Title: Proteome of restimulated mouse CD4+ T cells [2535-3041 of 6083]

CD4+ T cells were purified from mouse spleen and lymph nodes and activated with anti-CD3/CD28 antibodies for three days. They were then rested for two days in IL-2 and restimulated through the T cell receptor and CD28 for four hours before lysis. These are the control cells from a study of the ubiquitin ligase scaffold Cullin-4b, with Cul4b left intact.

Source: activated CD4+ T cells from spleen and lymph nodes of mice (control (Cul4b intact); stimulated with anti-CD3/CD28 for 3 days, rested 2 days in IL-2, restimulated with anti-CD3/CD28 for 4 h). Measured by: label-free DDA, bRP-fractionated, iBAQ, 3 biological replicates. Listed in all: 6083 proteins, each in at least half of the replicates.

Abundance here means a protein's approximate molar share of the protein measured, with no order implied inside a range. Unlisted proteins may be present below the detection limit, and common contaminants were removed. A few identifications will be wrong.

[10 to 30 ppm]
Aamdc (Mth938 domain-containing protein); Abhd11 (sn-1-specific diacylglycerol lipase ABHD11); Abi3 (ABI gene family member 3); Acad9 (Complex I assembly factor ACAD9, mitochondrial); Acadsb (Short/branched chain specific acyl-CoA dehydrogenase, mitochondrial); Acot2/Acot1 (Acyl-coenzyme A thioesterase 2, mitochondrial); Acsl5 (Long-chain-fatty-acid--CoA ligase 5); Actr10 (Actin-related protein 10); Aen (Apoptosis-enhancing nuclease); Agk (Acylglycerol kinase, mitochondrial).
Akap13 (A-kinase anchor protein 13); Akr1b8 (Aldose reductase-related protein 2); Akr1c13 (Aldo-keto reductase family 1 member C13); Akr7a2 (Aflatoxin B1 aldehyde reductase member 2); Akt1 (RAC-alpha serine/threonine-protein kinase); Akt2 (RAC-beta serine/threonine-protein kinase); Aldh7a1 (Alpha-aminoadipic semialdehyde dehydrogenase); Alg2 (Alpha-1,3/1,6-mannosyltransferase ALG2); Ampd2 (AMP deaminase 2); Ap3b1 (AP-3 complex subunit beta-1).
Ap3m1 (AP-3 complex subunit mu-1); Apoo (MICOS complex subunit Mic26); Apool (MICOS complex subunit Mic27); Arl6ip4 (ADP-ribosylation factor-like protein 6-interacting protein 4); Armc6 (Armadillo repeat-containing protein 6); Asah1 (Acid ceramidase); Asf1a (Histone chaperone ASF1A); Atad1 (Outer mitochondrial transmembrane helix translocase); Atg12 (Ubiquitin-like protein ATG12); Atg5 (Autophagy protein 5).
Atp2a3 (Sarcoplasmic/endoplasmic reticulum calcium ATPase 3); Atrx (Transcriptional regulator ATRX); Auh (Methylglutaconyl-CoA hydratase, mitochondrial); B4galnt1 (Beta-1,4 N-acetylgalactosaminyltransferase 1); Babam2 (BRISC and BRCA1-A complex member 2); Bag5 (BAG family molecular chaperone regulator 5); Bak1 (Bcl-2 homologous antagonist/killer); Baz1a (Bromodomain adjacent to zinc finger domain protein 1A); Bcap29 (B-cell receptor-associated protein 29); Bccip (BRCA2 and CDKN1A-interacting protein).
Bckdk (Branched-chain alpha-ketoacid dehydrogenase kinase); Bloc1s1 (Biogenesis of lysosome-related organelles complex 1 subunit 1); Bola3 (BolA-like protein 3); Bphl (Serine hydrolase BPHL); Cand2 (Cullin-associated NEDD8-dissociated protein 2); Casp1 (Caspase-1); Casp2 (Caspase-2); Ccdc22 (Coiled-coil domain-containing protein 22); Ccdc50 (Coiled-coil domain-containing protein 50); Ccdc9 (Coiled-coil domain-containing protein 9).
Ccna2 (Cyclin-A2); Ccnb1 (G2/mitotic-specific cyclin-B1); Ccnt1 (Cyclin-T1); Cd69 (Early activation antigen CD69); Cdc34 (Ubiquitin-conjugating enzyme E2 R1); Cdca5 (Sororin); Cdca7l (Cell division cycle-associated 7-like protein); Cdk17 (Cyclin-dependent kinase 17); Cdk4 (Cyclin-dependent kinase 4); Cdk5 (Cyclin-dependent kinase 5).
Cdk5rap3 (CDK5 regulatory subunit-associated protein 3); Cdkn2aipnl (CDKN2AIP N-terminal-like protein); Cebpg (CCAAT/enhancer-binding protein gamma); Cert1 (Ceramide transfer protein); Cfap20 (Cilia- and flagella-associated protein 20); Chchd5 (Coiled-coil-helix-coiled-coil-helix domain-containing protein 5); Chchd6 (MICOS complex subunit Mic25); Chlsn (Cholesin); Chmp3 (Charged multivesicular body protein 3); Churc1 (Protein Churchill).
Cisd2 (CDGSH iron-sulfur domain-containing protein 2); Clip1 (CAP-Gly domain-containing linker protein 1); Cnot2 (CCR4-NOT transcription complex subunit 2); Cnpy3 (Protein canopy homolog 3); Coa3 (Cytochrome c oxidase assembly factor 3 homolog, mitochondrial); Coa7 (Cytochrome c oxidase assembly factor 7); Commd4 (COMM domain-containing protein 4); Commd6 (COMM domain-containing protein 6); Commd9 (COMM domain-containing protein 9); Coq9 (Ubiquinone biosynthesis protein COQ9, mitochondrial).
Cox16 (Cytochrome c oxidase assembly protein COX16 homolog, mitochondrial); Crmp1 (Dihydropyrimidinase-related protein 1); Cryl1 (Lambda-crystallin homolog); Cryz (Quinone oxidoreductase); Ctr9 (RNA polymerase-associated protein CTR9 homolog); Ctse (Cathepsin E); Cwc27 (Spliceosome-associated protein CWC27 homolog); Cyp51a1 (Lanosterol 14-alpha demethylase); Cyria (CYFIP-related Rac1 interactor A); Dbt (Lipoamide acyltransferase component of branched-chain alpha-keto acid dehydrogenase complex, mitochondrial).
Dctn5 (Dynactin subunit 5); Dcun1d5 (DCN1-like protein 5); Ddb2 (DNA damage-binding protein 2); Ddx24 (ATP-dependent RNA helicase DDX24); Ddx41 (Probable ATP-dependent RNA helicase DDX41); Ddx52 (Probable ATP-dependent RNA helicase DDX52); Degs1 (Sphingolipid delta(4)-desaturase DES1); Dennd4b (DENN domain-containing protein 4B); Dgkz (Diacylglycerol kinase zeta); Dglucy (D-glutamate cyclase, mitochondrial).
Dhcr7 (7-dehydrocholesterol reductase); Dhdh (Trans-1,2-dihydrobenzene-1,2-diol dehydrogenase); Dhx36 (ATP-dependent DNA/RNA helicase DHX36); Dis3l2 (DIS3-like exonuclease 2); Dnaaf10 (Dynein axonemal assembly factor 10); Dnajc17 (DnaJ homolog subfamily C member 17); Dnajc19 (Mitochondrial import inner membrane translocase subunit TIM14); Dnajc24 (DnaJ homolog subfamily C member 24); Dnlz (DNL-type zinc finger protein); Dock10 (Dedicator of cytokinesis protein 10).
Dohh (Deoxyhypusine hydroxylase); Dph5 (Diphthine methyl ester synthase); Dpm3 (Dolichol-phosphate mannosyltransferase subunit 3); Dpp9 (Dipeptidyl peptidase 9); Dus3l (tRNA-dihydrouridine(47) synthase [NAD(P)(+)]-like); Eci2 (Enoyl-CoA delta isomerase 2); Eef1akmt1 (EEF1A lysine methyltransferase 1); Efl1 (Elongation factor-like GTPase 1); Ehd3 (EH domain-containing protein 3); Eif4a2 (Eukaryotic initiation factor 4A-II).
Eif4e2 (Eukaryotic translation initiation factor 4E type 2); Eloa (Elongin-A); Elp1 (Elongator complex protein 1); Emc7 (Endoplasmic reticulum membrane protein complex subunit 7); Epb41 (Protein 4.1); Epn1 (Epsin-1); Eps15 (Epidermal growth factor receptor substrate 15); Eps15l1 (Epidermal growth factor receptor substrate 15-like 1); Esf1 (ESF1 homolog); Esyt2 (Extended synaptotagmin-2).
Ets1 (Protein C-ets-1); Exoc7 (Exocyst complex component 7); Faf1 (FAS-associated factor 1); Faf2 (FAS-associated factor 2); Fahd2a (Oxaloacetate tautomerase Fahd2a, mitochondrial); Fam114a2 (Protein FAM114A2); Fam133b (Protein FAM133B); Fam76b (Protein FAM76B); Fam98a (Protein FAM98A); Fcf1 (rRNA-processing protein FCF1 homolog).
Fcho1 (F-BAR domain only protein 1); Fgfr1op2 (FGFR1 oncogene partner 2 homolog); Fnbp4 (Formin-binding protein 4); Fosl2 (Fos-related antigen 2); Frmd8 (FERM domain-containing protein 8); Fth1 (Ferritin heavy chain); Fto (Alpha-ketoglutarate-dependent dioxygenase FTO); Gabpb1 (GA-binding protein subunit beta-1); Gabpb2 (GA-binding protein subunit beta-2); Gak (Cyclin-G-associated kinase).
Galns (N-acetylgalactosamine-6-sulfatase); Gata3 (Trans-acting T-cell-specific transcription factor GATA-3); Gatd1 (Glutamine amidotransferase-like class 1 domain-containing protein 1); Gba1 (Lysosomal acid glucosylceramidase); Gemin6 (Gem-associated protein 6); Gemin7 (Gem-associated protein 7); Gga1 (ADP-ribosylation factor-binding protein GGA1); Ggps1 (Geranylgeranyl pyrophosphate synthase); Gimap1 (GTPase IMAP family member 1); Gins2 (DNA replication complex GINS protein PSF2).
Gipc1 (PDZ domain-containing protein GIPC1); Glb1 (Beta-galactosidase); Glg1 (Golgi apparatus protein 1); Gmip (GEM-interacting protein); Gnl1 (Guanine nucleotide-binding protein-like 1); Gnpat (Dihydroxyacetone phosphate acyltransferase); Golph3l (Golgi phosphoprotein 3-like); Gss (Glutathione synthetase); Gstz1 (Maleylacetoacetate isomerase); Gtf2a1 (Transcription initiation factor IIA subunit 1).
Gtf2e1 (General transcription factor IIE subunit 1); H2-T23 (H-2 class I histocompatibility antigen, D-37 alpha chain); H2bc3 (Histone H2B type 1-B); Hacd3 (Very-long-chain (3R)-3-hydroxyacyl-CoA dehydratase 3); Hagh (Hydroxyacylglutathione hydrolase, mitochondrial); Hccs (Holocytochrome c-type synthase); Hdhd5 (Haloacid dehalogenase-like hydrolase domain-containing 5); Heatr3 (HEAT repeat-containing protein 3); Helb (DNA helicase B); Hemgn (Hemogen).
Hgh1 (Protein HGH1 homolog); Hgs (Hepatocyte growth factor-regulated tyrosine kinase substrate); Hikeshi (Protein Hikeshi); Hirip3 (HIRA-interacting protein 3); Hmgn1 (Non-histone chromosomal protein HMG-14); Hmgn5 (High mobility group nucleosome-binding domain-containing protein 5); Hsdl2 (Hydroxysteroid dehydrogenase-like protein 2); Hspa4l (Heat shock 70 kDa protein 4L); Htatsf1 (17S U2 SnRNP complex component HTATSF1); Huwe1 (E3 ubiquitin-protein ligase HUWE1).
Ifi203 (Interferon-activable protein 203); Ifit1 (Antiviral innate immune response effector IFIT1); Ikbkb (Inhibitor of nuclear factor kappa-B kinase subunit beta); Ikbkg (NF-kappa-B essential modulator); Il4 (Interleukin-4); IntS13 (Integrator complex subunit 13); Ints14 (Integrator complex subunit 14); Ints3 (Integrator complex subunit 3); Ints7 (Integrator complex subunit 7); Ints9 (Integrator complex subunit 9).
Ipcef1 (Interactor protein for cytohesin exchange factors 1); Irag2 (Inositol 1,4,5-triphosphate receptor associated 2); Irf2 (Interferon regulatory factor 2); Irf3 (Interferon regulatory factor 3); Irf9 (Interferon regulatory factor 9); Isca2 (Iron-sulfur cluster assembly 2 homolog, mitochondrial); Itgb1 (Integrin beta-1); Itgb7 (Integrin beta-7); Itsn2 (Intersectin-2); Jund (Transcription factor JunD).
Kat7 (Histone acetyltransferase KAT7); Kcmf1 (E3 ubiquitin-protein ligase KCMF1); Klc1 (Kinesin light chain 1); Klc3 (Kinesin light chain 3); Kri1 (Protein KRI1 homolog); Kti12 (Protein KTI12 homolog); Lamp1 (Lysosome-associated membrane glycoprotein 1); Larp4b (La-related protein 4B); Lgals3 (Galectin-3); Lgals9 (Galectin-9).
Lig3 (DNA ligase 3); Lpp (Lipoma-preferred partner homolog); Lrch3 (DISP complex protein LRCH3); LRWD1 (Leucine-rich repeat and WD repeat-containing protein 1); Lxn (Latexin); Lztfl1 (Leucine zipper transcription factor-like protein 1); Mad1l1 (Mitotic spindle assembly checkpoint protein MAD1); Malt1 (Mucosa-associated lymphoid tissue lymphoma translocation protein 1 homolog); Map2k4 (Dual specificity mitogen-activated protein kinase kinase 4); Map4k1 (Mitogen-activated protein kinase kinase kinase kinase 1).
Mark2 (Serine/threonine-protein kinase MARK2); Mavs (Mitochondrial antiviral-signaling protein); Mcu (Calcium uniporter protein, mitochondrial); Med15 (Mediator of RNA polymerase II transcription subunit 15); Med18 (Mediator of RNA polymerase II transcription subunit 18); Med20 (Mediator of RNA polymerase II transcription subunit 20); Med21 (Mediator of RNA polymerase II transcription subunit 21); Med22 (Mediator of RNA polymerase II transcription subunit 22); Med28 (Mediator of RNA polymerase II transcription subunit 28); Mepce (7SK snRNA methylphosphate capping enzyme).
Mettl3 (N(6)-adenosine-methyltransferase catalytic subunit METTL3); Mff (Mitochondrial fission factor); Mgmt (Methylated-DNA--protein-cysteine methyltransferase); Mmgt1 (ER membrane protein complex subunit 5); Mms19 (MMS19 nucleotide excision repair protein homolog); Mnat1 (CDK-activating kinase assembly factor MAT1); Morc3 (MORC family CW-type zinc finger protein 3); Morf4l2 (Mortality factor 4-like protein 2); Mrpl10 (Large ribosomal subunit protein uL10m); Mrpl18 (Large ribosomal subunit protein uL18m).
Mrpl20 (Large ribosomal subunit protein bL20m); Mrpl21 (Large ribosomal subunit protein bL21m); Mrpl3 (Large ribosomal subunit protein uL3m); Mrpl30 (Large ribosomal subunit protein uL30m); Mrpl33 (Large ribosomal subunit protein bL33m); Mrpl38 (Large ribosomal subunit protein mL38); Mrpl42 (Large ribosomal subunit protein mL42); Mrpl43 (Large ribosomal subunit protein mL43); Mrpl47 (Large ribosomal subunit protein uL29m); Mrpl49 (Large ribosomal subunit protein mL49).
Mrpl51 (Large ribosomal subunit protein mL51); Mrpl54 (Large ribosomal subunit protein mL54); Mrpl58 (Large ribosomal subunit protein mL62); Mrpl9 (Large ribosomal subunit protein bL9m); Mrps24 (Small ribosomal subunit protein uS3m); Mrps30 (Large ribosomal subunit protein mL65); Mrps31 (Small ribosomal subunit protein mS31); Mrps35 (Small ribosomal subunit protein mS35); Mrps5 (Small ribosomal subunit protein uS5m); Mrps9 (Small ribosomal subunit protein uS9m).
Msto1 (Protein misato homolog 1); Mta3 (Metastasis-associated protein MTA3); Mtx1 (Metaxin-1); Myd88 (Myeloid differentiation primary response protein MyD88); Nabp1 (SOSS complex subunit B2); Naf1 (H/ACA ribonucleoprotein complex non-core subunit NAF1); Naga (Alpha-N-acetylgalactosaminidase); Nanp (N-acylneuraminate-9-phosphatase); Ncapd3 (Condensin-2 complex subunit D3); Nck1 (SH2/SH3 adapter protein Nck1).
Ndrg3 (Protein NDRG3); Ndufaf2 (NADH dehydrogenase [ubiquinone] 1 alpha subcomplex assembly factor 2); Nek9 (Serine/threonine-protein kinase Nek9); Ngly1 (Peptide-N(4)-(N-acetyl-beta-glucosaminyl)asparagine amidase); Nhlrc2 (NHL repeat-containing protein 2); Niban1 (Protein Niban 1); Nipsnap3b (Protein NipSnap homolog 3B); Nit1 (Deaminated glutathione amidase); Nmd3 (60S ribosomal export protein NMD3); Nmes1 (Normal mucosa of esophagus-specific gene 1 protein).
Nol12 (Nucleolar protein 12); Nol9 (Polynucleotide 5'-hydroxyl-kinase NOL9); Nop14 (Nucleolar protein 14); Nop53 (Ribosome biogenesis protein NOP53); Nop9 (Nucleolar protein 9); Nptn (Neuroplastin); Nr4a1 (Nuclear receptor subfamily 4 group A member 1); Nras (GTPase NRas); Nsd3 (Histone-lysine N-methyltransferase NSD3); Nsmce1 (Non-structural maintenance of chromosomes element 1 homolog).
Nsmce2 (E3 SUMO-protein ligase NSE2); Nt5c3a (Cytosolic 5'-nucleotidase 3A); Ntmt1 (N-terminal Xaa-Pro-Lys N-methyltransferase 1); Nucb2 (Nucleobindin-2); Nudcd1 (NudC domain-containing protein 1); Nudt16l1 (Tudor-interacting repair regulator protein); Nup107 (Nuclear pore complex protein Nup107); Oard1 (ADP-ribose glycohydrolase OARD1); Opa1 (Dynamin-like GTPase OPA1, mitochondrial); Osbp (Oxysterol-binding protein 1).
Osbpl9 (Oxysterol-binding protein-related protein 9); Paf1 (RNA polymerase II-associated factor 1 homolog); Pals2 (Protein PALS2); Pan3 (PAN2-PAN3 deadenylation complex subunit Pan3); Papola (Poly(A) polymerase alpha); Pcbd2 (Pterin-4-alpha-carbinolamine dehydratase 2); Pcca (Propionyl-CoA carboxylase alpha chain, mitochondrial); Pccb (Propionyl-CoA carboxylase beta chain, mitochondrial); Pcif1 (mRNA (2'-O-methyladenosine-N(6)-)-methyltransferase); Pelo (Protein pelota homolog).
Pex19 (Peroxisomal biogenesis factor 19); Pgm3 (Phosphoacetylglucosamine mutase); Pgrmc2 (Membrane-associated progesterone receptor component 2); Pik3cd (Phosphatidylinositol 4,5-bisphosphate 3-kinase catalytic subunit delta isoform); Pip4k2a (Phosphatidylinositol 5-phosphate 4-kinase type-2 alpha); Pip4k2c (Phosphatidylinositol 5-phosphate 4-kinase type-2 gamma); Pla2g12a (Group XIIA secretory phospholipase A2); Pmf1 (Polyamine-modulated factor 1); Pnpt1 (Polyribonucleotide nucleotidyltransferase 1, mitochondrial); Pofut1 (GDP-fucose protein O-fucosyltransferase 1).
Pold4 (DNA polymerase delta subunit 4); Poldip2 (Polymerase delta-interacting protein 2); Polr1f (DNA-directed RNA polymerase I subunit RPA43); Pomp (Proteasome maturation protein); Pou2f2 (POU domain, class 2, transcription factor 2); Ppm1a (Protein phosphatase 1A); Ppp1r9b (Neurabin-2); Ppp2cb (Serine/threonine-protein phosphatase 2A catalytic subunit beta isoform); Ppp3ca (Protein phosphatase 3 catalytic subunit alpha); Ppp4r3a (Serine/threonine-protein phosphatase 4 regulatory subunit 3A).
Prkab1 (5'-AMP-activated protein kinase subunit beta-1); Prkaca (cAMP-dependent protein kinase catalytic subunit alpha); Prkch (Protein kinase C eta type); Prmt3 (Protein arginine N-methyltransferase 3); Prpf18 (Pre-mRNA-splicing factor 18); Prune1 (Exopolyphosphatase PRUNE1); Ptk2b (Protein-tyrosine kinase 2-beta); Ptpn9 (Tyrosine-protein phosphatase non-receptor type 9); Pus10 (tRNA pseudouridine synthase Pus10); Pwp2 (Periodic tryptophan protein 2 homolog).
Q80X32 (UPF0461 protein C5orf24 homolog); Qtrt1 (Queuine tRNA-ribosyltransferase catalytic subunit 1); Rab3gap1 (Rab3 GTPase-activating protein catalytic subunit); Rab4b (Ras-related protein Rab-4B); Rabep2 (Rab GTPase-binding effector protein 2); Rala (Ras-related protein Ral-A); Ramac (RNA guanine-N7 methyltransferase activating subunit); Ranbp9 (Ran-binding protein 9); Rap2b/Rap2a (Ras-related protein Rap-2b); Rbks (Ribokinase).
Rbm27 (RNA-binding protein 27); Rbm5 (RNA-binding protein 5); Rbms1 (RNA-binding motif, single-stranded-interacting protein 1); Rexo4 (RNA exonuclease 4); Rftn1 (Raftlin); Rgs1 (Regulator of G-protein signaling 1); Ring1 (E3 ubiquitin-protein ligase RING1); Rmc1 (Regulator of MON1-CCZ1 complex); Rnf126 (E3 ubiquitin-protein ligase RNF126); Rnf20 (E3 ubiquitin-protein ligase BRE1A).
Rnf7 (RING-box protein 2); Rock1 (Rho-associated protein kinase 1); Rpap3 (RNA polymerase II-associated protein 3); Rpp25l (Ribonuclease P protein subunit p25-like protein); Rps19bp1 (Active regulator of SIRT1); Rps6kb1 (Ribosomal protein S6 kinase beta-1); Rrbp1 (Ribosome-binding protein 1); Rrp1 (Ribosomal RNA processing protein 1 homolog A); Rrp12 (RRP12-like protein); Rrp15 (RRP15-like protein).
Rrp7a (Ribosomal RNA-processing protein 7 homolog A); Rsl24d1 (Probable ribosome biogenesis protein RLP24); Rtf2 (Replication termination factor 2); Saal1 (Protein SAAL1); Safb2 (Scaffold attachment factor B2); Sap130 (Histone deacetylase complex subunit SAP130); Scamp2 (Secretory carrier-associated membrane protein 2); Scamp3 (Secretory carrier-associated membrane protein 3); Scrn2 (Secernin-2); Sdf2 (Stromal cell-derived factor 2).
Sdf4 (45 kDa calcium-binding protein); Sec61a1 (Protein transport protein Sec61 subunit alpha isoform 1); Sema7a (Semaphorin-7A); Sephs2 (Selenide, water dikinase 2); Setd3 (Actin-histidine N-methyltransferase); Sil1 (Nucleotide exchange factor SIL1); Sla (Src-like-adapter); Slbp (Histone RNA hairpin-binding protein); Slc25a1 (Tricarboxylate transport protein, mitochondrial); Slc2a1 (Solute carrier family 2, facilitated glucose transporter member 1).
Slk (STE20-like serine/threonine-protein kinase); Slu7 (Pre-mRNA-splicing factor SLU7); Smad4 (Mothers against decapentaplegic homolog 4); Smc6 (Structural maintenance of chromosomes protein 6); Snx9 (Sorting nexin-9); Sp2 (Transcription factor Sp2); Spc24 (Kinetochore protein Spc24); Spin1 (Spindlin-1); Spout1 (28S rRNA (uridine-N(3))-methyltransferase); Sptlc2 (Serine palmitoyltransferase 2).
Srpra (Signal recognition particle receptor subunit alpha); Stambpl1 (AMSH-like protease); Stap1 (Signal-transducing adaptor protein 1); Stard4 (StAR-related lipid transfer protein 4); Stim1 (Stromal interaction molecule 1); Stn1 (CST complex subunit STN1); Strn4 (Striatin-4); Stub1 (E3 ubiquitin-protein ligase CHIP); Stx8 (Syntaxin-8); Taf12 (Transcription initiation factor TFIID subunit 12).
Tbc1d10c (Carabin); Tbcc (Tubulin-specific chaperone C); Tbcd (Tubulin-specific chaperone D); Tbce (Tubulin-specific chaperone E); Tbcel (Tubulin-specific chaperone cofactor E-like protein); Tbl2 (Transducin beta-like protein 2); Tbx21 (T-box transcription factor TBX21); Tcf7 (Transcription factor 7); Tecpr1 (Tectonin beta-propeller repeat-containing protein 1); Terf2 (Telomeric repeat-binding factor 2).
Terf2ip (Telomeric repeat-binding factor 2-interacting protein 1); Tex30 (Testis-expressed protein 30); Tfdp1 (Transcription factor Dp-1); Tfip11 (Tuftelin-interacting protein 11); Them6 (Protein THEM6); Thoc1 (THO complex subunit 1); Thoc2 (THO complex subunit 2); Thyn1 (Thymocyte nuclear protein 1); Tia1 (Cytotoxic granule associated RNA binding protein TIA1); Timm10b (Mitochondrial import inner membrane translocase subunit Tim10 B).
Tma16 (Translation machinery-associated protein 16); Tmem43 (Transmembrane protein 43); Tmx3 (Protein disulfide-isomerase TMX3); Tnpo3 (Transportin-3); Toe1 (Target of EGR1 protein 1); Tomm20 (Mitochondrial import receptor subunit TOM20 homolog); Tomm6 (Mitochondrial import receptor subunit TOM6 homolog); Tomm7 (Mitochondrial import receptor subunit TOM7 homolog); Tprg1l (Tumor protein p63-regulated gene 1-like protein); Traf3ip3 (TRAF3-interacting JNK-activating modulator).
Trappc1 (Trafficking protein particle complex subunit 1); Trappc5 (Trafficking protein particle complex subunit 5); Trappc6b (Trafficking protein particle complex subunit 6B); Trim14 (Tripartite motif-containing protein 14); Trim23 (E3 ubiquitin-protein ligase TRIM23); Trip12 (E3 ubiquitin-protein ligase TRIP12); Trip13 (Pachytene checkpoint protein 2 homolog); Trmt5 (tRNA (guanine(37)-N(1))-methyltransferase); Tsc22d4 (TSC22 domain family protein 4); Tsr2 (Pre-rRNA-processing protein TSR2 homolog).
Ttc33 (Tetratricopeptide repeat protein 33); Ttc38 (Tetratricopeptide repeat protein 38); Ttc39b (Tetratricopeptide repeat protein 39B); Tubb2b (Tubulin beta-2B chain); Twf1 (Twinfilin-1); Ube2f (NEDD8-conjugating enzyme UBE2F); Ube2g1 (Ubiquitin-conjugating enzyme E2 G1); Ube2q1 (Ubiquitin-conjugating enzyme E2 Q1); Ube2r2 (Ubiquitin-conjugating enzyme E2 R2); Ube3a (Ubiquitin-protein ligase E3A).
Ubqln2 (Ubiquilin-2); Ubqln4 (Ubiquilin-4); Ubr4 (E3 ubiquitin-protein ligase UBR4); Ubxn4 (UBX domain-containing protein 4); Ubxn6 (UBX domain-containing protein 6); Ufl1 (E3 UFM1-protein ligase 1); Usf2 (Upstream stimulatory factor 2); Usp10 (Ubiquitin carboxyl-terminal hydrolase 10); Usp47 (Ubiquitin carboxyl-terminal hydrolase 47); Usp9x (Ubiquitin carboxyl-terminal hydrolase 9X).
Utp14a (U3 small nucleolar RNA-associated protein 14 homolog A); Vat1 (Synaptic vesicle membrane protein VAT-1 homolog); Wac (WW domain-containing adapter protein with coiled-coil); Wapl (Wings apart-like protein homolog); Washc1 (WASH complex subunit 1); Wdr33 (pre-mRNA 3' end processing protein WDR33); Wdr75 (WD repeat-containing protein 75); Wrnip1 (ATPase WRNIP1); Xdh (Xanthine dehydrogenase/oxidase); Xpo7 (Exportin-7).
Xrcc1 (DNA repair protein XRCC1); Ykt6 (Synaptobrevin homolog YKT6); Ylpm1 (YLP motif-containing protein 1); Yrdc (Threonylcarbamoyl-AMP synthase); Ythdf3 (YTH domain-containing family protein 3); Zbtb9 (Zinc finger and BTB domain-containing protein 9); Zc3h14 (Zinc finger CCCH domain-containing protein 14); Zc3h18 (Zinc finger CCCH domain-containing protein 18); Zc3hc1 (Zinc finger C3HC-type protein 1); Zfx (Zinc finger X-chromosomal protein).
Zmpste24 (CAAX prenyl protease 1 homolog); Znf148 (Zinc finger protein 148); Znf22 (Zinc finger protein 22); Znf326 (DBIRD complex subunit ZNF326); Znf330 (Zinc finger protein 330); Znf830 (Zinc finger protein 830); Zng1 (Zinc-regulated GTPase metalloprotein activator 1).